## Acyl-CoA dehydrogenase (RHTO_05970) in Rhodotorula toruloides

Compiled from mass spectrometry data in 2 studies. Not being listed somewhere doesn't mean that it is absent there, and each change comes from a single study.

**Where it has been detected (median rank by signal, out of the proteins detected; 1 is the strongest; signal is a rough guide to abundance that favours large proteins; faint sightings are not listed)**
cultured cells	no. 1500 of 3100 (1 study)

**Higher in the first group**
Rhodotorula toruloides CBS 14 cells grown in batch bioreactor cultures under nitrogen limitation | xylose vs glucose as sole carbon source | 3.3× (n=3)

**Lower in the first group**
Rhodotorula toruloides cells grown on xylose in batch bioreactors | adapted strain with 20 mmol/L H2O2 (171 h) vs parental strain without H2O2 (168 h), both in late stationary phase | 1.9× (n=3)